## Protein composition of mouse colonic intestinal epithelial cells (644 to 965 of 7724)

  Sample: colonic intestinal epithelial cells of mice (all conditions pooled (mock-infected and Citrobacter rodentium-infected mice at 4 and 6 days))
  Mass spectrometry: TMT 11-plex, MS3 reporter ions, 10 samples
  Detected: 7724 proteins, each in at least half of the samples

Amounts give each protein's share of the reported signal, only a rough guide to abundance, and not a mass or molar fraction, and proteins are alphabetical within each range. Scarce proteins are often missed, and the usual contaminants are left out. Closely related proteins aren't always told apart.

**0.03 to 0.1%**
  Acot11 Acyl-coenzyme A thioesterase 11
  Acsl5 Long-chain-fatty-acid--CoA ligase 5
  Aldh18a1 Delta-1-pyrroline-5-carboxylate synthase
  Aldh9a1 4-trimethylaminobutyraldehyde dehydrogenase
  Ank3 Ankyrin-3
  Anxa3 Annexin A3
  Ap2a1 AP-2 complex subunit alpha-1
  Arpc2 Actin-related protein 2/3 complex subunit 2
  Atp7a Copper-transporting ATPase 1
  B3galt5 Beta-1,3-galactosyltransferase 5
  B3gnt7 UDP-GlcNAc:betaGal beta-1,3-N-acetylglucosaminyltransferase 7
  Cad Multifunctional protein CAD
  Capza2 F-actin-capping protein subunit alpha-2
  Ccar1 Cell division cycle and apoptosis regulator protein 1
  Cd38 ADP-ribosyl cyclase/cyclic ADP-ribose hydrolase 1
  Cobll1 Cordon-bleu protein-like 1
  Cog3 Conserved oligomeric Golgi complex subunit 3
  Csrp1 Cysteine and glycine-rich protein 1
  Dbt Lipoamide acyltransferase component of branched-chain alpha-keto acid dehydrogenase complex, mitochondrial
  Ddost Dolichyl-diphosphooligosaccharide--protein glycosyltransferase 48 kDa subunit
  Dock7 Dedicator of cytokinesis protein 7
  Ehd1 EH domain-containing protein 1
  Eif2s2 Eukaryotic translation initiation factor 2 subunit 2
  Eif5 Eukaryotic translation initiation factor 5
  Epb41l3 Band 4.1-like protein 3
  Etf1 Eukaryotic peptide chain release factor subunit 1
  Fermt2 Fermitin family homolog 2
  G6pdx Glucose-6-phosphate 1-dehydrogenase X
  Gfm1 Elongation factor G, mitochondrial
  Gsdmd Gasdermin-D
  Hnrnpab Heterogeneous nuclear ribonucleoprotein A/B
  Hook1 Protein Hook homolog 1
  Hspe1 10 kDa heat shock protein, mitochondrial
  Lad1 Ladinin-1
  Lap3 Cytosol aminopeptidase
  Lcp1 Plastin-2
  Mars1 Methionine--tRNA ligase, cytoplasmic
  Mcm6 DNA replication licensing factor MCM6
  Mrps9 Small ribosomal subunit protein uS9m
  Mtco2 Cytochrome c oxidase subunit 2
  Myo1e Unconventional myosin-Ie
  Nasp Nuclear autoantigenic sperm protein
  Ndrg1 Protein NDRG1
  Ndufb11 NADH dehydrogenase [ubiquinone] 1 beta subcomplex subunit 11, mitochondrial
  Nsdhl Sterol-4-alpha-carboxylate 3-dehydrogenase, decarboxylating
  Nsun2 RNA cytosine C(5)-methyltransferase NSUN2
  Nup210 Nuclear pore membrane glycoprotein 210
  Papss1 Bifunctional 3'-phosphoadenosine 5'-phosphosulfate synthase 1
  Ppp2r1a Serine/threonine-protein phosphatase 2A 65 kDa regulatory subunit A alpha isoform
  Prdx2 Peroxiredoxin-2
  Prkcsh Glucosidase 2 subunit beta
  Prrc2a Protein PRRC2A
  Rab3gap2 Rab3 GTPase-activating protein non-catalytic subunit
  Relch RAB11-binding protein RELCH
  Rnpep Aminopeptidase B
  Rock1 Rho-associated protein kinase 1
  Rpl23 Large ribosomal subunit protein uL14
  RTRAF RNA transcription, translation and transport factor protein
  Slc4a7 Sodium bicarbonate cotransporter 3
  Smc4 Structural maintenance of chromosomes protein 4
  Snx6 Sorting nexin-6
  Sod2 Superoxide dismutase [Mn], mitochondrial
  Sptlc2 Serine palmitoyltransferase 2
  Tax1bp1 Tax1-binding protein 1 homolog
  Thrap3 Thyroid hormone receptor-associated protein 3
  Tm9sf4 Transmembrane 9 superfamily member 4
  Tspan8 Tetraspanin-8
  Txn2 Thioredoxin, mitochondrial
  Uap1 UDP-N-acetylhexosamine pyrophosphorylase
  Vps13a Intermembrane lipid transfer protein VPS13A
  Xrn2 5'-3' exoribonuclease 2

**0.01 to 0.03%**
  Abce1 ATP-binding cassette sub-family E member 1
  Abcf2 ATP-binding cassette sub-family F member 2
  Acbd3 Golgi resident protein GCP60
  Acsl3 Fatty acid CoA ligase Acsl3
  Acss1 Acetyl-coenzyme A synthetase 2-like, mitochondrial
  Adk Adenosine kinase
  Adnp Activity-dependent neuroprotector homeobox protein
  Agps Alkyldihydroxyacetonephosphate synthase, peroxisomal
  Ahsa1 Activator of 90 kDa heat shock protein ATPase homolog 1
  Aimp1 Aminoacyl tRNA synthase complex-interacting multifunctional protein 1
  Aldh3a2 Aldehyde dehydrogenase family 3 member A2
  Aldh6a1 Methylmalonate-semialdehyde/malonate-semialdehyde dehydrogenase [acylating], mitochondrial
  Ankfy1 Rabankyrin-5
  Anxa6 Annexin A6
  Apool MICOS complex subunit Mic27
  Arfgap3 ADP-ribosylation factor GTPase-activating protein 3
  Arhgap5 Rho GTPase-activating protein 5
  Arid1a AT-rich interactive domain-containing protein 1A
  Arpc5 Actin-related protein 2/3 complex subunit 5
  Asph Aspartyl/asparaginyl beta-hydroxylase
  Atad1 Outer mitochondrial transmembrane helix translocase
  Atl3 Atlastin-3
  Atp5pf ATP synthase peripheral stalk subunit F6, mitochondrial
  Atp6v1b2 V-type proton ATPase subunit B, brain isoform
  Atrx Transcriptional regulator ATRX
  B4galnt2 Beta-1,4 N-acetylgalactosaminyltransferase 2
  Bcas1 Breast carcinoma-amplified sequence 1 homolog
  Bclaf1 Bcl-2-associated transcription factor 1
  Bsg Basigin
  Capza1 F-actin-capping protein subunit alpha-1
  Cask Peripheral plasma membrane protein CASK
  Casp1 Caspase-1
  Casp8 Caspase-8
  Cd177 CD177 antigen
  Ces2e Pyrethroid hydrolase Ces2e
  Chchd3 MICOS complex subunit Mic19
  Chgb Secretogranin-1
  Clip1 CAP-Gly domain-containing linker protein 1
  Clptm1 Putative lipid scramblase CLPTM1
  Clybl Citramalyl-CoA lyase, mitochondrial
  Coro2a Coronin-2A
  Cpd Carboxypeptidase D
  Cse1l Exportin-2
  Ctsa Lysosomal protective protein
  Ctsb Cathepsin B
  Ctsc Dipeptidyl peptidase 1
  Ctsd Cathepsin D
  Cul3 Cullin-3
  Cyp3a13 Cytochrome P450 3A13
  Daam1 Disheveled-associated activator of morphogenesis 1
  Ddx17 Probable ATP-dependent RNA helicase DDX17
  Ddx18 ATP-dependent RNA helicase DDX18
  Ddx39a ATP-dependent RNA helicase DDX39A
  Ddx42 ATP-dependent RNA helicase DDX42
  Ddx6 Probable ATP-dependent RNA helicase DDX6
  Decr1 2,4-dienoyl-CoA reductase [(3E)-enoyl-CoA-producing], mitochondrial
  Dennd4c DENN domain-containing protein 4C
  Dnm2 Dynamin-2
  Dock5 Dedicator of cytokinesis protein 5
  Dpysl2 Dihydropyrimidinase-related protein 2
  Dsc2 Desmocollin-2
  Eci1 Enoyl-CoA delta isomerase 1, mitochondrial
  Edc4 Enhancer of mRNA-decapping protein 4
  Eef1d Elongation factor 1-delta
  Egfr Epidermal growth factor receptor
  Ehhadh Peroxisomal bifunctional enzyme
  Eif2a Eukaryotic translation initiation factor 2A
  Eif4a3 Eukaryotic initiation factor 4A-III
  Emc1 ER membrane protein complex subunit 1
  Epb41l2 Band 4.1-like protein 2
  Eps15 Epidermal growth factor receptor substrate 15
  Eps15l1 Epidermal growth factor receptor substrate 15-like 1
  Eps8l3 Epidermal growth factor receptor kinase substrate 8-like protein 3
  Erlin2 Erlin-2
  Esyt1 Extended synaptotagmin-1
  Esyt2 Extended synaptotagmin-2
  Evpl Envoplakin
  Farsb Phenylalanine--tRNA ligase beta subunit
  Fgb Fibrinogen beta chain
  Fn1 Fibronectin
  Fubp1 Far upstream element-binding protein 1
  Fus RNA-binding protein FUS
  Gak Cyclin-G-associated kinase
  Galnt3 Polypeptide N-acetylgalactosaminyltransferase 3
  Galnt4 Polypeptide N-acetylgalactosaminyltransferase 4
  Gars1 Glycine--tRNA ligase
  Gatm Glycine amidinotransferase, mitochondrial
  Gna13 Guanine nucleotide-binding protein subunit alpha-13
  Gsr Glutathione reductase, mitochondrial
  Gtf2i General transcription factor II-I
  Gtf3c4 General transcription factor 3C polypeptide 4
  Gucy2c Guanylyl cyclase C
  Gvin1 Interferon-induced very large GTPase 1
  H1-2 Histone H1.2
  Hadh Hydroxyacyl-coenzyme A dehydrogenase, mitochondrial
  Hao2 2-Hydroxyacid oxidase 2
  Helz2 3'-5' exoribonuclease HELZ2
  Heph Hephaestin
  Hnrnpul1 Heterogeneous nuclear ribonucleoprotein U-like protein 1
  Hsd17b12 Very-long-chain 3-oxoacyl-CoA reductase
  Hspa4l Heat shock 70 kDa protein 4L
  Ik Protein Red
  Ints1 Integrator complex subunit 1
  Itga2 Integrin alpha-2
  Ivd Isovaleryl-CoA dehydrogenase, mitochondrial
  L1cam Neural cell adhesion molecule L1
  Lasp1 LIM and SH3 domain protein 1
  Lman1 Protein ERGIC-53
  Lrrc40 Leucine-rich repeat-containing protein 40
  Lta4h Leukotriene A-4 hydrolase
  Ly75 Lymphocyte antigen 75
  Magoh Protein mago nashi homolog
  Mat2a S-adenosylmethionine synthase isoform type-2
  Matr3 Matrin-3
  Mcm2 DNA replication licensing factor MCM2
  Mcu Calcium uniporter protein, mitochondrial
  Micu1 Calcium uptake protein 1, mitochondrial
  Mpp7 MAGUK p55 subfamily member 7
  Mrpl12 Large ribosomal subunit protein bL12m
  Mrpl37 Large ribosomal subunit protein mL37
  Mrps27 Small ribosomal subunit protein mS27
  Msh6 DNA mismatch repair protein Msh6
  Mtor Serine/threonine-protein kinase mTOR
  Mtrex Exosome RNA helicase MTR4
  Mtus1 Microtubule-associated tumor suppressor 1 homolog
  Myo1b Unconventional myosin-Ib
  Naa15 N-alpha-acetyltransferase 15, NatA auxiliary subunit
  Naip1 Baculoviral IAP repeat-containing protein 1a
  Nampt Nicotinamide phosphoribosyltransferase
  Nars1 Asparagine--tRNA ligase, cytoplasmic
  Ndufa4 Cytochrome c oxidase subunit NDUFA4
  Ndufa5 NADH dehydrogenase [ubiquinone] 1 alpha subcomplex subunit 5
  Ndufc2 NADH dehydrogenase [ubiquinone] 1 subunit C2
  Ndufs3 NADH dehydrogenase [ubiquinone] iron-sulfur protein 3, mitochondrial
  Ndufv2 NADH dehydrogenase [ubiquinone] flavoprotein 2, mitochondrial
  Niban1 Protein Niban 1
  Nipbl Nipped-B-like protein
  Nmes1 Normal mucosa of esophagus-specific gene 1 protein
  Nolc1 Nucleolar and coiled-body phosphoprotein 1
  Nop2 28S rRNA (cytosine-C(5))-methyltransferase
  Nop58 Nucleolar protein 58
  Nrdc Nardilysin
  Nt5c3a Cytosolic 5'-nucleotidase 3A
  Nudc Nuclear migration protein nudC
  Nup214 Nuclear pore complex protein Nup214
  Osbp Oxysterol-binding protein 1
  Pacsin2 Protein kinase C and casein kinase substrate in neurons protein 2
  Pak2 Serine/threonine-protein kinase PAK 2
  Park7 Parkinson disease protein 7 homolog
  Parp1 Poly [ADP-ribose] polymerase 1
  Pccb Propionyl-CoA carboxylase beta chain, mitochondrial
  Pck2 Phosphoenolpyruvate carboxykinase [GTP], mitochondrial
  Pcyox1 Prenylcysteine oxidase 1
  Pds5b Sister chromatid cohesion protein PDS5 homolog B
  Pgm1 Phosphoglucomutase-1
  Pkp3 Plakophilin-3
  Pld1 Phospholipase D1
  Plekha7 Pleckstrin homology domain-containing family A member 7
  Pmpca Mitochondrial-processing peptidase subunit alpha
  Pmpcb Mitochondrial-processing peptidase subunit beta
  Pon3 Serum paraoxonase/lactonase 3
  Ppid Peptidyl-prolyl cis-trans isomerase D
  Ppp1r12a Protein phosphatase 1 regulatory subunit 12A
  Prdx5 Peroxiredoxin-5, mitochondrial
  Prp4k Serine/threonine-protein kinase PRP4 homolog
  Prpf19 Pre-mRNA-processing factor 19
  Prpf40a Pre-mRNA-processing factor 40 homolog A
  Prpf6 Pre-mRNA-processing factor 6
  Psma3 Proteasome subunit alpha type-3
  Psma6 Proteasome subunit alpha type-6
  Psma7 Proteasome subunit alpha type-7
  Psmc1 26S proteasome regulatory subunit 4
  Psmd13 26S proteasome non-ATPase regulatory subunit 13
  Psmd6 26S proteasome non-ATPase regulatory subunit 6
  Psme4 Proteasome activator complex subunit 4
  Ptpn1 Tyrosine-protein phosphatase non-receptor type 1
  Ptprk Receptor-type tyrosine-protein phosphatase kappa
  Rab10 Ras-related protein Rab-10
  Rab3gap1 Rab3 GTPase-activating protein catalytic subunit
  Rab6a Ras-related protein Rab-6A
  Rbm47 RNA-binding protein 47
  Ripk3 Receptor-interacting serine/threonine-protein kinase 3
  Rnf20 E3 ubiquitin-protein ligase BRE1A
  Rpl11 Large ribosomal subunit protein uL5
  Rpl28 Large ribosomal subunit protein eL28
  Rpl36a Large ribosomal subunit protein eL42
  Rps11 Small ribosomal subunit protein uS17
  Rps15 Small ribosomal subunit protein uS19
  Rps17 Small ribosomal subunit protein eS17
  Rps18 Small ribosomal subunit protein uS13
  Rrm1 Ribonucleoside-diphosphate reductase large subunit
  S100a9 Protein S100-A9
  Sacm1l Phosphatidylinositol-3-phosphatase SAC1
  Safb2 Scaffold attachment factor B2
  Sart1 U4/U6.U5 tri-snRNP-associated protein 1
  Sdf4 45 kDa calcium-binding protein
  Sec22b Vesicle-trafficking protein SEC22b
  Sec23a Protein transport protein Sec23A
  Selenbp1 Methanethiol oxidase
  Septin9 Septin-9
  Set Protein SET
  Sfn 14-3-3 protein sigma
  Sgpl1 Sphingosine-1-phosphate lyase 1
  Sgsm3 Small G protein signaling modulator 3
  Shroom3 Protein Shroom3
  Shtn1 Shootin-1
  Sipa1l3 Signal-induced proliferation-associated 1-like protein 3
  Slc25a12 Electrogenic aspartate/glutamate antiporter SLC25A12, mitochondrial
  Slc27a4 Long-chain fatty acid transport protein 4
  Slmap Sarcolemmal membrane-associated protein
  Smarca4 SWI/SNF-related matrix-associated actin-dependent regulator of chromatin subfamily A member 4
  Sorl1 Sortilin-related receptor
  Srp54 Signal recognition particle subunit SRP54
  Srrt Serrate RNA effector molecule homolog
  Srsf3 Serine/arginine-rich splicing factor 3
  St14 Suppressor of tumorigenicity 14 protein homolog
  Strap Serine-threonine kinase receptor-associated protein
  Supt16h FACT complex subunit SPT16
  Supt5h Transcription elongation factor SPT5
  Supt6h Transcription elongation factor SPT6
  Sympk Symplekin
  Tagln Transgelin
  Tardbp TAR DNA-binding protein 43
  Tgfbi Transforming growth factor-beta-induced protein ig-h3
  Thoc2 THO complex subunit 2
  Thop1 Thimet oligopeptidase
  Tm9sf3 Transmembrane 9 superfamily member 3
  Tmf1 TATA element modulatory factor
  Tpd52 Tumor protein D52
  Tpm3 Tropomyosin alpha-3 chain
  Tpt1 Translationally-controlled tumor protein
  Tsfm Elongation factor Ts, mitochondrial
  Tst Thiosulfate sulfurtransferase
  Tuba1c Tubulin alpha-1C chain
  Ubap2l Ubiquitin-associated protein 2-like
  Unc45a Protein unc-45 homolog A
  Uqcrq Cytochrome b-c1 complex subunit 8
  Ush1c Harmonin
  Usp14 Ubiquitin carboxyl-terminal hydrolase 14
  Usp34 Ubiquitin carboxyl-terminal hydrolase 34
  Vapb Vesicle-associated membrane protein-associated protein B
  Vps35 Vacuolar protein sorting-associated protein 35
  Vwa5a von Willebrand factor A domain-containing protein 5A
  Wapl Wings apart-like protein homolog
  Wars1 Tryptophan--tRNA ligase, cytoplasmic
  Xdh Xanthine dehydrogenase/oxidase
  Xpnpep1 Xaa-Pro aminopeptidase 1
  Yars1 Tyrosine--tRNA ligase, cytoplasmic
  Ywhah 14-3-3 protein eta
  Zc3hav1 Zinc finger CCCH-type antiviral protein 1
  Znf638 Zinc finger protein 638